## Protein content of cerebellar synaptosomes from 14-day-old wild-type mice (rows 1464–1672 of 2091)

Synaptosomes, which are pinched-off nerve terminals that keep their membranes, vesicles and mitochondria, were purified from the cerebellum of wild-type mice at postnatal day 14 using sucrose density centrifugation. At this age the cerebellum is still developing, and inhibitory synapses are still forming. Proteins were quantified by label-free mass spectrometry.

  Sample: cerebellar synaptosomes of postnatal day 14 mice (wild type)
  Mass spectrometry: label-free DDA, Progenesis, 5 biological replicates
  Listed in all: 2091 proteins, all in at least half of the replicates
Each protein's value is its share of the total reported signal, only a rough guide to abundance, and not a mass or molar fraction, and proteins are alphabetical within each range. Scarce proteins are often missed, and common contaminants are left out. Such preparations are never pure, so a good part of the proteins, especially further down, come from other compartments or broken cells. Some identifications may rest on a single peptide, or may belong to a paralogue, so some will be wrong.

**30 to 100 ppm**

| gene name | accession |
| --- | --- |
| Abcb7 | Q61102 |
| Abhd3 | Q91ZH7 |
| Acadsb | Q9DBL1 |
| Adam11 | Q9R1V4 |
| Adgrl3 | Q80TS3 |
| Agfg1 | Q8K2K6 |
| Agk | Q9ESW4 |
| Akap7 | O55074 |
| Anks1b | Q8BIZ1 |
| Arhgef2 | Q60875 |
| Armc10 | Q9D0L7 |
| Astn1 | Q61137 |
| Atp2b4 | Q6Q477 |
| Atp6ap2 | Q9CYN9 |
| Atp9a | O70228 |
| Bag6 | Q9Z1R2 |
| Bckdha | P50136 |
| Bckdhb | Q6P3A8 |
| Bcr | Q6PAJ1 |
| Bola1 | Q9D8S9 |
| Brox | Q8K2Q7 |
| Ca4 | Q64444 |
| Camk2g | Q923T9 |
| Camlg | P49070 |
| Camsap2 | Q8C1B1 |
| Cdc42bpa | Q3UU96 |
| Cdh10 | P70408 |
| Chchd1 | Q9CQA6 |
| Chn2 | Q80XD1 |
| Clip3 | B9EHT4 |
| Clmn | Q8C5W0 |
| Clpb | Q60649 |
| Cnbp | P53996 |
| Cnpy2 | Q9QXT0 |
| Copg1 | Q9QZE5 |
| Cops2 | P61202 |
| Cops4 | O88544 |
| Cpne2 | P59108 |
| Cpt2 | P52825 |
| Crot | Q9DC50 |
| Csnk1d | Q9DC28 |
| Cul1 | Q9WTX6 |
| Cyb5b | Q9CQX2 |
| Daam1 | Q8BPM0 |
| Dagla | Q6WQJ1 |
| Dctn3 | Q9Z0Y1 |
| Ddb1 | Q3U1J4 |
| Dhodh | O35435 |
| Dhx15 | O35286 |
| Dnaja2 | Q9QYJ0 |
| Dnpep | Q9Z2W0 |
| Drg2 | Q9QXB9 |
| Dtna | Q9D2N4 |
| Eif2a | Q8BJW6 |
| Elmo2 | Q8BHL5 |
| Endod1 | Q8C522 |
| Ephb1 | Q8CBF3 |
| Ermp1 | Q3UVK0 |
| Exoc2 | Q9D4H1 |
| Gaa | P70699 |
| Gabarapl2 | P60521 |
| Gad2 | P48320 |
| Gadd45gip1 | Q9CR59 |
| Gak | Q99KY4 |
| Gas7 | Q60780 |
| Gldc | Q91W43 |
| Gltp | Q9JL62 |
| Gmps | Q3THK7 |
| Golga3 | P55937 |
| Golga5 | Q9QYE6 |
| Gripap1 | Q8VD04 |
| Hdlbp | Q8VDJ3 |
| Hexb | P20060 |
| Hibadh | Q99L13 |
| Hint2 | Q9D0S9 |
| Huwe1 | Q7TMY8 |
| Idh3g | P70404 |
| Il16 | O54824 |
| Ipo4 | Q8VI75 |
| Iscu | Q9D7P6 |
| Itfg1 | Q99KW9 |
| Kif21b | Q9QXL1 |
| Lpgat1 | Q91YX5 |
| Lrrc4b | P0C192 |
| Lrrc57 | Q9D1G5 |
| Lsm12 | Q9D0R8 |
| Lsm2 | O35900 |
| Lss | Q8BLN5 |
| Mag | P20917 |
| Map2k2 | Q63932 |
| Map4k4 | P97820 |
| Mapk8 | Q91Y86 |
| Mdp1 | Q9D967 |
| Mecr | Q9DCS3 |
| Mrpl46 | Q9EQI8 |
| Mrpl50 | Q8VDT9 |
| Mtcl2 | E1U8D0 |
| Mtss1 | Q8R1S4 |
| Mtss2 | Q6P9S0 |
| Mtx1 | P47802 |
| Nae1 | Q8VBW6 |
| Ncln | Q8VCM8 |
| Necab2 | Q91ZP9 |
| Nit2 | Q9JHW2 |
| Pakap | O54931 |
| Pcdhga4 | Q91XY4 |
| Pdxk | Q8K183 |
| Pex14 | Q9R0A0 |
| Pfdn5 | Q9WU28 |
| Pgp | Q8CHP8 |
| Pitpnb | P53811 |
| Plcd1 | Q8R3B1 |
| Pls3 | Q99K51 |
| Ppif | Q99KR7 |
| Ppm1f | Q8CGA0 |
| Ppp1r12a | Q9DBR7 |
| Ppp2cb | P62715 |
| Prkar2b | P31324 |
| Prkca | P20444 |
| Prxl2a | Q9CYH2 |
| Prxl2b | Q9DB60 |
| Psma4 | Q9R1P0 |
| Psma6 | Q9QUM9 |
| Psmd1 | Q3TXS7 |
| Ptrh2 | Q8R2Y8 |
| Rab2b | P59279 |
| Rab33b | O35963 |
| Rab4a | P56371 |
| Rpl18a | P62717 |
| Rpl26 | P61255 |
| Rps21 | Q9CQR2 |
| Rtcb | Q99LF4 |
| Ruvbl1 | P60122 |
| Ruvbl2 | Q9WTM5 |
| Scg3 | P47867 |
| Scn2b | Q56A07 |
| Sh3bgrl | Q9JJU8 |
| Sh3kbp1 | Q8R550 |
| Slc27a1 | Q60714 |
| Slc29a1 | Q9JIM1 |
| Slc35b2 | Q91ZN5 |
| Slc8a2 | Q8K596 |
| Smap2 | Q7TN29 |
| Sorl1 | O88307 |
| Spr | Q64105 |
| Strn4 | P58404 |
| Stt3b | Q3TDQ1 |
| Syt12 | Q920N7 |
| Syt3 | O35681 |
| Tamm41 | Q3TUH1 |
| Tbca | P48428 |
| Tcp11l1 | Q8BTG3 |
| Thsd7a | Q69ZU6 |
| Tigar | Q8BZA9 |
| Tmem126a | Q9D8Y1 |
| Tmem65 | Q4VAE3 |
| Tmx4 | Q8C0L0 |
| Trim46 | Q7TNM2 |
| Trpv2 | Q9WTR1 |
| Ttll12 | Q3UDE2 |
| Txndc5 | Q91W90 |
| Ubap2l | Q80X50 |
| Ube2k | P61087 |
| Ube2v2 | Q9D2M8 |
| Ufc1 | Q9CR09 |
| Upf1 | Q9EPU0 |
| Vamp3 | P63024 |
| Vps11 | Q91W86 |
| Vwa8 | Q8CC88 |
| Wasl | Q91YD9 |
| Wnk2 | Q3UH66 |

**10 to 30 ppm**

| symbol | accession |
| --- | --- |
| Apba1 | B2RUJ5 |
| Aplp2 | Q06335 |
| Aprt | P08030 |
| B3gat3 | P58158 |
| Cntfr | O88507 |
| Exoc1 | Q8R3S6 |
| G3bp2 | P97379 |
| Gnl1 | P36916 |
| Gstm5 | P48774 |
| H1-2 | P15864 |
| Hm13 | Q9D8V0 |
| Hsd17b8 | P50171 |
| Igbp1 | Q61249 |
| Itga6 | Q61739 |
| Ivd | Q9JHI5 |
| Jmy | Q9QXM1 |
| Lima1 | Q9ERG0 |
| Map7d1 | A2AJI0 |
| Ndrg1 | Q62433 |
| Ndufs5 | Q99LY9 |
| Nploc4 | P60670 |
| Oxsr1 | Q6P9R2 |
| Psme1 | P97371 |
| Ptk7 | Q8BKG3 |
| Rabep1 | O35551 |
| Rbbp9 | O88851 |
| Rpl11 | Q9CXW4 |
| Rras2 | P62071 |
| Sec14l2 | Q99J08 |
| Selenos | Q9BCZ4 |
| Skp1 | Q9WTX5 |
| Spcs2 | Q9CYN2 |
| Tbl2 | Q9R099 |
| Timm29 | Q8BGX2 |
| Txnrd2 | Q9JLT4 |
| Vash1 | Q8C1W1 |
| Vps13c | Q8BX70 |
| Yme1l1 | O88967 |